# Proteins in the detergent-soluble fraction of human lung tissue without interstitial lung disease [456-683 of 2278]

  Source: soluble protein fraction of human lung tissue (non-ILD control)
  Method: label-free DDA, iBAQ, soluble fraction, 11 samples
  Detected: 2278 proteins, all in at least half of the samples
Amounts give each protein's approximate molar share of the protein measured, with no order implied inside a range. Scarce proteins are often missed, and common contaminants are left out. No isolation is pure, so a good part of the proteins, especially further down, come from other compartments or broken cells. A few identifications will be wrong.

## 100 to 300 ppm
  3-ketoacyl-CoA thiolase, mitochondrial (ACAA2): usual location: mitochondrion
  Very long-chain specific acyl-CoA dehydrogenase, mitochondrial (ACADVL): usual location: mitochondrion
  Acetyl-CoA acetyltransferase, mitochondrial (ACAT1): usual location: mitochondrion
  ATP-citrate synthase (ACLY): usual location: cytoplasm and cytosol
  Aconitate hydratase, mitochondrial (ACO2): usual location: mitochondrion
  Angiotensinogen (AGT): usual location: secreted
  Adenosylhomocysteinase (AHCY): usual location: cytoplasm and melanosome
  Adenylate kinase 2, mitochondrial (AK2): usual location: mitochondrion
  GTP:AMP phosphotransferase AK3, mitochondrial (AK3): usual location: mitochondrion
  Aflatoxin B1 aldehyde reductase member 2 (AKR7A2): usual location: mitochondrion and Golgi
  Delta-aminolevulinic acid dehydratase (ALAD): usual location: cytoplasm and cytosol
  AP-2 complex subunit sigma (AP2S1): usual location: cell membrane and membrane
  Acylamino-acid-releasing enzyme (APEH): usual location: cytoplasm
  Adipocyte plasma membrane-associated protein (APMAP): usual location: membrane
  Apolipoprotein A-II (APOA2): usual location: secreted
  Aquaporin-4 (AQP4): usual location: cell membrane and basolateral cell membrane
  ADP-ribosylation factor 5 (ARF5): usual location: Golgi and cytoplasm
  ADP-ribosylation factor 6 (ARF6): usual location: cytoplasm and cytosol
  Rho GTPase-activating protein 1 (ARHGAP1): usual location: cytoplasm
  ADP-ribosylation factor-like protein 6-interacting protein 1 (ARL6IP1): usual location: endomembrane system and endoplasmic reticulum
  Sodium/potassium-transporting ATPase subunit beta-3 (ATP1B3): usual location: apical cell membrane and basolateral cell membrane
  ATP synthase F(0) complex subunit g, mitochondrial (ATP5MG): usual location: mitochondrion
  V-type proton ATPase catalytic subunit A (ATP6V1A): usual location: cytoplasm and cytosol
  Zinc-alpha-2-glycoprotein (AZGP1): usual location: secreted
  Brain acid soluble protein 1 (BASP1): usual location: cell membrane and cell projection
  Apoptosis regulator BAX (BAX): usual location: mitochondrion and cytoplasm
  Dehydrogenase/reductase SDR family member 6 (BDH2): usual location: cytoplasm
  Bone marrow stromal antigen 2 (BST2): usual location: Golgi and cell membrane
  C4b-binding protein alpha chain (C4BPA): usual location: secreted
  Carbonic anhydrase 3 (CA3): usual location: cytoplasm
  Calpastatin (CAST)
  Caveolae-associated protein 3 (CAVIN3): usual location: cytoplasm and membrane
  Carbonyl reductase [NADPH] 1 (CBR1): usual location: cytoplasm
  Coiled-coil domain-containing protein 158 (CCDC158)
  T-complex protein 1 subunit beta (CCT2): usual location: cytoplasm
  T-complex protein 1 subunit gamma (CCT3): usual location: cytoplasm
  T-complex protein 1 subunit delta (CCT4): usual location: cytoplasm and melanosome
  T-complex protein 1 subunit epsilon (CCT5): usual location: cytoplasm and cytoskeleton
  T-complex protein 1 subunit zeta (CCT6A): usual location: cytoplasm
  T-complex protein 1 subunit eta (CCT7): usual location: cytoplasm
  CD151 antigen (CD151): usual location: cell membrane
  Platelet glycoprotein 4 (CD36): usual location: cell membrane and membrane raft
  Complement decay-accelerating factor (CD55): usual location: cell membrane and secreted
  HLA class II histocompatibility antigen gamma chain (CD74): usual location: cell membrane and endoplasmic reticulum
  CD99 antigen (CD99): usual location: membrane
  Galectin-10 (CLC): usual location: cytoplasm and cytosol
  Clathrin light chain A (CLTA): usual location: cytoplasmic vesicle membrane and membrane
  UMP-CMP kinase (CMPK1): usual location: nucleus and cytoplasm
  Collagen alpha-1(XVIII) chain (COL18A1): usual location: secreted and extracellular space
  Collagen alpha-1(IV) chain (COL4A1): usual location: secreted and extracellular space
  Collagen alpha-6(VI) chain (COL6A6): usual location: secreted and extracellular space
  Catechol O-methyltransferase (COMT): usual location: cytoplasm and cell membrane
  Coatomer subunit epsilon (COPE): usual location: cytoplasm and Golgi
  Coronin-1C (CORO1C): usual location: cell membrane and cell projection
  Cysteine-rich protein 1 (CRIP1)
  Cysteine-rich protein 2 (CRIP2)
  Quinone oxidoreductase (CRYZ): usual location: cytoplasm
  Catenin alpha-1 (CTNNA1): usual location: cytoplasm and cytoskeleton
  Cathepsin B (CTSB): usual location: lysosome and melanosome
  Cathepsin G (CTSG): usual location: cell membrane and cytoplasmic granule
  Protein CutA (CUTA)
  Cytochrome b5 type B (CYB5B): usual location: mitochondrion
  Cytochrome b-245 light chain (CYBA): usual location: cell membrane
  NADPH oxidase 2 (CYBB): usual location: cell membrane
  Plasma membrane ascorbate-dependent reductase CYBRD1 (CYBRD1): usual location: cell membrane and apical cell membrane
  CYFIP-related Rac1 interactor B (CYRIB): usual location: membrane and mitochondrion
  Putative hydrolase DDAH2 (DDAH2): usual location: cytoplasm and mitochondrion
  2,4-dienoyl-CoA reductase [(3E)-enoyl-CoA-producing], mitochondrial (DECR1): usual location: mitochondrion
  ATP-dependent RNA helicase A (DHX9): usual location: nucleus and nucleoplasm
  Dihydropyrimidinase-related protein 3 (DPYSL3): usual location: cytoplasm and cell projection
  Cytoplasmic dynein 1 heavy chain 1 (DYNC1H1): usual location: cytoplasm and cytoskeleton
  Ethylmalonyl-CoA decarboxylase (ECHDC1): usual location: cytoplasm and cytosol
  Enoyl-CoA hydratase, mitochondrial (ECHS1): usual location: mitochondrion
  Enoyl-CoA delta isomerase 1, mitochondrial (ECI1): usual location: mitochondrion
  Elongation factor 1-beta (EEF1B2)
  EGF-containing fibulin-like extracellular matrix protein 1 (EFEMP1): usual location: secreted and extracellular space
  EH domain-containing protein 1 (EHD1): usual location: recycling endosome membrane and early endosome membrane
  Eukaryotic initiation factor 4A-I (EIF4A1): usual location: cytoplasm and perinuclear region
  Ectonucleoside triphosphate diphosphohydrolase 1 (ENTPD1): usual location: membrane and caveola
  Enhancer of rudimentary homolog (ERH): usual location: nucleus
  Endoplasmic reticulum resident protein 29 (ERP29): usual location: endoplasmic reticulum and melanosome
  Endoplasmic reticulum resident protein 44 (ERP44): usual location: endoplasmic reticulum
  Extended synaptotagmin-1 (ESYT1): usual location: endoplasmic reticulum and cell membrane
  Electron transfer flavoprotein subunit alpha, mitochondrial (ETFA): usual location: mitochondrion
  Junctional adhesion molecule A (F11R): usual location: cell junction and tight junction
  Fatty acid synthase (FASN): usual location: cytoplasm and melanosome
  Farnesyl pyrophosphate synthase (FDPS): usual location: cytoplasm
  Mitochondrial fission 1 protein (FIS1): usual location: mitochondrion and peroxisome
  Filamin-B (FLNB): usual location: cytoplasm and cell cortex
  Ferritin heavy chain (FTH1): usual location: cytoplasm and lysosome
  Glucose-6-phosphate 1-dehydrogenase (G6PD): usual location: cytoplasm and cytosol
  Grancalcin (GCA): usual location: cytoplasm and cytoplasmic granule membrane
  Glyoxalase domain-containing protein 4 (GLOD4): usual location: mitochondrion
  Guanine nucleotide-binding protein G(I)/G(S)/G(T) subunit beta-1 (GNB1)
  Guanine nucleotide-binding protein G(I)/G(S)/G(T) subunit beta-2 (GNB2): usual location: cytoplasm and perinuclear region
  Transmembrane glycoprotein NMB (GPNMB): usual location: cell membrane and melanosome membrane
  Glutathione reductase, mitochondrial (GSR): usual location: mitochondrion and cytoplasm
  Glutathione S-transferase kappa 1 (GSTK1): usual location: peroxisome
  Glycogenin-1 (GYG1): usual location: cytoplasm and nucleus
  Histone H2A.V (H2AZ2): usual location: nucleus and chromosome
  Hydroxyacyl-coenzyme A dehydrogenase, mitochondrial (HADH): usual location: mitochondrion
  Trifunctional enzyme subunit beta, mitochondrial (HADHB): usual location: mitochondrion and endoplasmic reticulum
  Hexokinase-1 (HK1): usual location: mitochondrion and cytoplasm
  HLA class I histocompatibility antigen, C alpha chain (HLA-C): usual location: cell membrane and endoplasmic reticulum
  High mobility group protein B2 (HMGB2): usual location: nucleus and chromosome
  Heterogeneous nuclear ribonucleoprotein A3 (HNRNPA3): usual location: nucleus
  Heterogeneous nuclear ribonucleoprotein D0 (HNRNPD): usual location: nucleus and cytoplasm
  Heterogeneous nuclear ribonucleoprotein L (HNRNPL): usual location: nucleus and nucleoplasm
  Heterogeneous nuclear ribonucleoprotein M (HNRNPM): usual location: nucleus and nucleolus
  Hypoxanthine-guanine phosphoribosyltransferase (HPRT1): usual location: cytoplasm
  Histidine-rich glycoprotein (HRG): usual location: secreted
  Estradiol 17-beta-dehydrogenase 11 (HSD17B11): usual location: endoplasmic reticulum and lipid droplet
  Putative heat shock protein HSP 90-beta 4 (HSP90AB4P): usual location: cytoplasm
  Basement membrane-specific heparan sulfate proteoglycan core protein (HSPG2): usual location: secreted and extracellular space
  Immunoglobulin heavy variable 3-7 (IGHV3-7): usual location: secreted and cell membrane
  Immunoglobulin heavy variable 4-34 (IGHV4-34): usual location: secreted and cell membrane
  Immunoglobulin kappa light chain (IGK): usual location: secreted and cell membrane
  Immunoglobulin kappa variable 3-11 (IGKV3-11): usual location: secreted and cell membrane
  Immunoglobulin kappa variable 3-20 (IGKV3-20): usual location: secreted and cell membrane
  Immunoglobulin lambda-1 light chain (IGL1): usual location: secreted and cell membrane
  Interleukin enhancer-binding factor 2 (ILF2): usual location: nucleus and nucleolus
  MICOS complex subunit MIC60 (IMMT): usual location: mitochondrion
  Integrin alpha-1 (ITGA1): usual location: membrane
  Integrin beta-2 (ITGB2): usual location: cell membrane and membrane raft
  Inter-alpha-trypsin inhibitor heavy chain H4 (ITIH4): usual location: secreted
  Importin subunit beta-1 (KPNB1): usual location: cytoplasm and nucleus
  Glutathione S-transferase LANCL1 (LANCL1): usual location: cytoplasm and cell membrane
  LIM and SH3 domain protein 1 (LASP1): usual location: cytoplasm and cell cortex
  Protein ERGIC-53 (LMAN1): usual location: endoplasmic reticulum and Golgi
  Leucine-rich alpha-2-glycoprotein (LRG1): usual location: secreted
  Latexin (LXN): usual location: cytoplasm
  Protein mago nashi homolog (MAGOH): usual location: nucleus and cytoplasm
  Amine oxidase [flavin-containing] A (MAOA): usual location: mitochondrion
  Mitogen-activated protein kinase 1 (MAPK1): usual location: cytoplasm and cytoskeleton
  Microfibrillar-associated protein 2 (MFAP2): usual location: secreted and extracellular space
  Malectin (MLEC): usual location: endoplasmic reticulum
  Myeloid cell nuclear differentiation antigen (MNDA): usual location: nucleus and cytoplasm
  Mannose-P-dolichol utilization defect 1 protein (MPDU1): usual location: membrane
  Matrix-remodeling-associated protein 7 (MXRA7): usual location: membrane
  Myosin-14 (MYH14)
  Myosin regulatory light polypeptide 9 (MYL9): usual location: cytoplasm and cytoskeleton
  N-acetyl-D-glucosamine kinase (NAGK)
  N-acetylneuraminate-9-phosphate synthase (NANS)
  Protein NipSnap homolog 3A (NIPSNAP3A): usual location: cytoplasm and cytosol
  Puromycin-sensitive aminopeptidase (NPEPPS): usual location: cytoplasm and cytosol
  ADP-sugar pyrophosphatase (NUDT5): usual location: nucleus
  Olfactomedin-like protein 3 (OLFML3): usual location: secreted
  Platelet-activating factor acetylhydrolase IB subunit beta (PAFAH1B1): usual location: cytoplasm and cytoskeleton
  Platelet-activating factor acetylhydrolase IB subunit alpha2 (PAFAH1B2): usual location: cytoplasm
  Pterin-4-alpha-carbinolamine dehydratase (PCBD1): usual location: cytoplasm and nucleus
  Programmed cell death protein 6 (PDCD6): usual location: endoplasmic reticulum and cytoplasmic vesicle
  Programmed cell death 6-interacting protein (PDCD6IP): usual location: cytoplasm and cytosol
  6-phosphogluconolactonase (PGLS): usual location: cytoplasm
  Phosphopentomutase (PGM2): usual location: cytoplasm and cytosol
  Prohibitin-2 (PHB2): usual location: mitochondrion and cytoplasm
  Serine/threonine-protein phosphatase 2A catalytic subunit beta isoform (PPP2CB): usual location: cytoplasm and nucleus
  Proteasome subunit alpha type-1 (PSMA1): usual location: cytoplasm and nucleus
  Proteasome subunit beta type-3 (PSMB3): usual location: cytoplasm and nucleus
  Proteasome subunit beta type-4 (PSMB4): usual location: cytoplasm and nucleus
  Polypyrimidine tract-binding protein 1 (PTBP1): usual location: nucleus
  Apoptosis-associated speck-like protein containing a CARD (PYCARD): usual location: cytoplasm and inflammasome
  Glycogen phosphorylase, brain form (PYGB)
  Ras-related protein Rab-14 (RAB14): usual location: recycling endosome and early endosome membrane
  Ras-related protein Rab-1A (RAB1A): usual location: Golgi and endoplasmic reticulum
  Ras-related protein Rab-2A (RAB2A): usual location: endoplasmic reticulum and melanosome
  Ras-related protein Rab-8B (RAB8B): usual location: cell membrane and cytoplasmic vesicle
  Ras-related C3 botulinum toxin substrate 2 (RAC2): usual location: cytoplasm
  Ras-related protein Rap-1A (RAP1A): usual location: cell membrane and cytoplasm
  Reticulocalbin-1 (RCN1): usual location: endoplasmic reticulum
  Rho-related GTP-binding protein RhoG (RHOG): usual location: cell membrane
  Large ribosomal subunit protein uL1 (RPL10A): usual location: cytoplasm
  Large ribosomal subunit protein eL14 (RPL14): usual location: cytoplasm
  Large ribosomal subunit protein eL20 (RPL18A): usual location: cytoplasm
  Large ribosomal subunit protein uL18 (RPL5): usual location: cytoplasm and nucleus
  Large ribosomal subunit protein uL10 (RPLP0): usual location: nucleus and cytoplasm
  Small ribosomal subunit protein uS17 (RPS11): usual location: cytoplasm and nucleus
  Small ribosomal subunit protein eS12 (RPS12): usual location: cytoplasm and nucleus
  Small ribosomal subunit protein uS15 (RPS13): usual location: cytoplasm and nucleus
  Small ribosomal subunit protein uS13 (RPS18): usual location: cytoplasm
  Small ribosomal subunit protein uS5 (RPS2): usual location: cytoplasm and nucleus
  Small ribosomal subunit protein eS24 (RPS24): usual location: cytoplasm and nucleus
  Small ribosomal subunit protein eS6 (RPS6): usual location: cytoplasm and nucleus
  Small ribosomal subunit protein eS7 (RPS7): usual location: cytoplasm and cytoskeleton
  Reticulon-4 (RTN4): usual location: endoplasmic reticulum and cell membrane
  Protein S100-P (S100P): usual location: nucleus and cytoplasm
  Deoxynucleoside triphosphate triphosphohydrolase SAMHD1 (SAMHD1): usual location: nucleus and chromosome
  Small COPII coat GTPase SAR1A (SAR1A): usual location: endoplasmic reticulum and Golgi
  Lysosome membrane protein 2 (SCARB2): usual location: lysosome
  Protein transport protein Sec61 subunit alpha isoform 1 (SEC61A1): usual location: endoplasmic reticulum
  Protein transport protein Sec61 subunit beta (SEC61B): usual location: endoplasmic reticulum
  Leukocyte elastase inhibitor (SERPINB1): usual location: secreted and cytoplasm
  Pigment epithelium-derived factor (SERPINF1): usual location: secreted and melanosome
  Surfactant protein C (SFTPC): usual location: secreted and extracellular space
  S-phase kinase-associated protein 1 (SKP1)
  ADP/ATP translocase 2 (SLC25A5): usual location: mitochondrion and membrane
  Solute carrier family 2, facilitated glucose transporter member 1 (SLC2A1): usual location: cell membrane and melanosome
  Small nuclear ribonucleoprotein Sm D1 (SNRPD1): usual location: cytoplasm and cytosol
  Small nuclear ribonucleoprotein Sm D3 (SNRPD3): usual location: cytoplasm and cytosol
  Small nuclear ribonucleoprotein G (SNRPG): usual location: cytoplasm and cytosol
  Extracellular superoxide dismutase [Cu-Zn] (SOD3): usual location: secreted and extracellular space
  Serine/arginine-rich splicing factor 2 (SRSF2): usual location: nucleus and nucleoplasm
  Serine/arginine-rich splicing factor 3 (SRSF3): usual location: nucleus and cytoplasm
  Serine/arginine-rich splicing factor 7 (SRSF7): usual location: nucleus and cytoplasm
  Lupus La protein (SSB): usual location: nucleus
  Single-stranded DNA-binding protein, mitochondrial (SSBP1): usual location: mitochondrion
  Translocon-associated protein subunit alpha (SSR1): usual location: endoplasmic reticulum
  Translocon-associated protein subunit delta (SSR4): usual location: endoplasmic reticulum
  Dolichyl-diphosphooligosaccharide--protein glycosyltransferase subunit STT3A (STT3A): usual location: endoplasmic reticulum
  Succinate--CoA ligase [GDP-forming] subunit beta, mitochondrial (SUCLG2): usual location: mitochondrion
  Surfeit locus protein 4 (SURF4): usual location: endoplasmic reticulum and Golgi
  Sushi domain-containing protein 2 (SUSD2): usual location: cell membrane
  Synaptophysin-like protein 1 (SYPL1): usual location: cytoplasmic vesicle membrane and melanosome
  Transforming growth factor-beta-induced protein ig-h3 (TGFBI): usual location: secreted and extracellular space
  Transmembrane emp24 domain-containing protein 9 (TMED9): usual location: endoplasmic reticulum and Golgi
  Voltage-gated monoatomic cation channel TMEM109 (TMEM109): usual location: nucleus and endoplasmic reticulum
  Thioredoxin-related transmembrane protein 1 (TMX1): usual location: endoplasmic reticulum and mitochondrion
  Tumor protein D54 (TPD52L2)
  Tripeptidyl-peptidase 1 (TPP1): usual location: lysosome and melanosome
  Translin (TSN): usual location: cytoplasm and nucleus
  Transthyretin (TTR): usual location: secreted and cytoplasm
  Thioredoxin-like protein 1 (TXNL1): usual location: cytoplasm and nucleus
  Ubiquitin-conjugating enzyme E2 D2 (UBE2D2)
  Ubiquitin-conjugating enzyme E2 L3 (UBE2L3): usual location: nucleus and cytoplasm
  Cytochrome b-c1 complex subunit 2, mitochondrial (UQCRC2): usual location: mitochondrion
  Vesicle-associated membrane protein 8 (VAMP8): usual location: lysosome and early endosome membrane
  Vacuolar protein sorting-associated protein 26A (VPS26A): usual location: cytoplasm and endosome membrane
  Vacuolar protein sorting-associated protein 35 (VPS35): usual location: cytoplasm and membrane
  Zyxin (ZYX): usual location: cytoplasm and cytoskeleton